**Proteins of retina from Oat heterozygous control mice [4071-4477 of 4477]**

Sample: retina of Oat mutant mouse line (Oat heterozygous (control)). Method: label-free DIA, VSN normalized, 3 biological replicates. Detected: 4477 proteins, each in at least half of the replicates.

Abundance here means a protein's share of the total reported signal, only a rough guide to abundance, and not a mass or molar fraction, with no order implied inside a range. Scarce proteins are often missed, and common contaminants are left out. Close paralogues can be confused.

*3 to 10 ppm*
- Aamp
- Abca7
- Abcb10
- Abtb3
- Acbd6
- Acot1
- Adra2a
- Agtpbp1
- Akap8
- Akr1b8
- Alg1
- Alg9
- Alkbh3
- Alpl
- Amigo2
- Anapc1
- Ankh
- Ankrd17
- Ankrd24
- Ankrd28
- Ankrd34a
- Ap3s2
- Apaf1
- Apc
- Apc2
- Arhgap23
- Arhgef1
- Arhgef10
- Arhgef17
- Arhgef18
- Arhgef2
- Arid2
- Arl13b
- Arl15
- Armcx3
- Armcx4
- Armh3
- Arsb
- Asic2
- Atad2b
- Atat1
- Atg9a
- Atp12a
- Atp13a1
- Atpaf2
- Bag1
- Bcl7a
- Bnip1
- Bnip3l
- Borcs5
- Brd8
- Brix1
- Cabp5
- Camk4
- Carmil3
- Cbl
- Cc2d2a
- Ccdc25
- Ccdc43
- Ccdc90b
- Ccdc92
- Ccnt1
- Cdadc1
- Cdc42bpa
- Cdh4
- Cdk5r2
- Cep131
- Cep43
- Chd3
- Chgb
- Cic
- Cnga3
- Cnnm3
- Cog1
- Cog4
- Cplx1
- Cpq
- Crbn
- Cyp2d10
- Cyth3
- Dab2ip
- Dach1
- Ddhd2
- Ddx39a
- Ddx47
- Ddx55
- Deptor
- Derpc
- Dnajc10
- Dnttip2
- Dock1
- Dpf2
- Dync2li1
- Dyrk1a
- Dyrk1b
- Dzank1
- Eef1akmt2
- Efhd1
- Ehd2
- Eif2b1
- Eif4e2
- Elf2
- Elmo2
- Ensa
- Ep300
- Ercc1
- Ercc6
- Ergic3
- Erich5
- Esrra
- Exd2
- Exoc6b
- Exosc7
- Farp2
- Fgf1
- Fhip1b
- Flywch1
- Frmpd2
- Fv1
- Gabra2
- Gabrb3
- Gca
- Gcc2
- Gemin5
- Git2
- Gkap1
- Gmeb2
- Gmpr2
- Gnpnat1
- Golga1
- Golga4
- Golph3l
- Gprasp1
- Gria3
- Grm6
- Grm7
- Grm8
- Gsdme
- Gtf2e2
- Gtf2h4
- Hdac5
- Heatr3
- Hectd3
- Herc3
- Homer3
- Ift70b
- Igtp
- Il1rapl1
- Ints14
- Ints2
- Ints4
- Ints5
- Ints9
- Ipo13
- Iqcb1
- Iqsec2
- Irf2bp1
- Itpr1
- Itsn2
- Kank2
- Kbtbd7
- Kcnip1
- Kifc1
- Kmt2a
- Kmt2e
- Krr1
- Lcmt1
- Lig3
- Lmbrd2
- Lmf2
- Lmtk3
- Lratd2
- Lrit3
- Lrrc4b
- Lsm14b
- Mad1l1
- Man1b1
- Map7d1
- Mapk12
- Mark3
- Meaf6
- Med14
- Mink1
- Mrfap1
- Mrpl1
- Mrpl27
- Mrpl38
- Mrpl41
- Mrpl44
- Mrpl48
- Mrps2
- Mrs2
- Mrtfa
- Mtpap
- Myo5b
- Myo9a
- N4bp1
- Naaa
- Nat10
- Ncbp3
- Ndc1
- Ndrg4
- Ndufaf5
- Nf2
- Ngef
- Nln
- Nphp1
- Nphp4
- Nudt16
- Nufip2
- Omg
- Osbp2
- Osbpl9
- Otud5
- Oxsm
- Pam
- Papola
- Pard6b
- Parvb
- Pcdh9
- Pde2a
- Pdp1
- Pdzd11
- Pdzph1
- Pex1
- Pex6
- Phaf1
- Pik3c3
- Pik3ca
- Pik3cb
- Pip5k1a
- Pja2
- Plcl1
- Plppr3
- Plxna2
- Plxna4
- Plxnc1
- Pno1
- Ppat
- Ppcdc
- Ppp1r12b
- Ppp1r17
- Ppp4r3b
- Ppp6r1
- Prps1
- Ptpn1
- Purg
- Pwwp2a
- UPF0489 protein C5orf22 homolog (Q8BGC1)
- UPF0235 protein C15orf40 homolog (Q9CRC3)
- Qtrt2
- Rac3
- Ralbp1
- Rasa3
- Rasal2
- Raver1
- Rcbtb1
- Rfk
- Rgl3
- Rgs10
- Rif1
- Rims1
- Rims3
- Riox2
- Rmnd5a
- Rnf126
- Rngtt
- Rock1
- Rorb
- Rpap1
- Rps27l
- Rsf1
- Rsrc1
- Rufy1
- Rybp
- Saal1
- Sbf2
- Sdk2
- Selenof
- Selenon
- Selenos
- Serpina3c
- Setd1a
- Sh3bgr
- Sin3b
- Six6
- Slc15a2
- Slc23a2
- Slc25a32
- Slc39a4
- Slc44a2
- Slc4a1ap
- Slc7a14
- Slc7a6os
- Slc8a2
- Slx9
- Smarca1
- Smg6
- Snrpb2
- Snx15
- Snx17
- Sorbs3
- Sort1
- Sowahc
- Sparcl1
- Spock2
- Srbd1
- Srpra
- Steep1
- Stk25
- Stx4
- Stxbp4
- Stxbp5l
- Syt6
- Taf15
- Taf5l
- Taf6
- Taok1
- Tbc1d10b
- Tbc1d9b
- Tbp
- Tcf20
- Tet1
- Tfcp2
- Thoc7
- Tigd2
- Timm17b
- Timmdc1
- Tmed1
- Tmem135
- Tmem168
- Tmem266
- Tmem87a
- Tmem94
- Tnik
- Tnpo2
- Tnrc6b
- Tns1
- Tpgs1
- Trappc10
- Trhde
- Trim32
- Trim33
- Trip10
- Tsc1
- Ttc9
- Ttc9c
- Ttf1
- Tut1
- Ube3b
- Ubl3
- Ubr2
- Uimc1
- Unc13c
- Upf3b
- Usp48
- Utp14a
- Vav3
- Vsx1
- Vti1b
- Washc1
- Wdr18
- Wdr91
- Wwox
- Xpo4
- Xrn1
- Xxylt1
- Ylpm1
- Zc3h7b
- Zfp37
- Zfyve9
- Znf428
- Znf598
- Zpr1
- Zyg11b

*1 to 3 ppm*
- Agrn
- Ano8
- Bcor
- Cdyl
- Dcc
- Dnajc2
- Ephb3
- Fam234b
- Fmn2
- Guf1
- Ift80
- Itm2c
- Niban1
- Pbxip1
- Pcdhga3
- Pelp1
- Pitpnm2
- Pum1
- Rab30
- Rabgap1l
- Rnf31
- Slc30a3
- Smcr8
- Ston2
- Tbc1d15
- Thnsl1
- Tmem41b
- Trip11
- Trpc4ap
- Tubgcp6
- Vangl2
- Zscan26